**COL4A6 – Collagen type IV alpha 6 chain in Bos taurus**

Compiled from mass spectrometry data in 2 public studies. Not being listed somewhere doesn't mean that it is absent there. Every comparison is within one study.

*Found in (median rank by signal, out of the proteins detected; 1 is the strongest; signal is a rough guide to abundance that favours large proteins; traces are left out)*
  rumen epithelium	no. 1900 of 3000 (1 study)

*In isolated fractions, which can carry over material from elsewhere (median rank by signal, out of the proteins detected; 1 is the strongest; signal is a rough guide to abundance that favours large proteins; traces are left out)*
  ovarian medulla, decellularized extracellular matrix	no. 240 of 2200 (1 study)
  oviduct, decellularized extracellular matrix	no. 280 of 2500 (1 study)
  ovarian cortex, decellularized extracellular matrix	no. 260 of 1900 (1 study)

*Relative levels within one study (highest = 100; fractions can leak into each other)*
  ovarian medulla decellularized extracellular matrix 100, ovarian cortex decellularized extracellular matrix 95, oviduct decellularized extracellular matrix 67, endometrium decellularized extracellular matrix 20

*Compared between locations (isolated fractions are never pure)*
  endometrium vs oviduct [Bos taurus decellularized extracellular matrix]: 3.4x lower (n=10)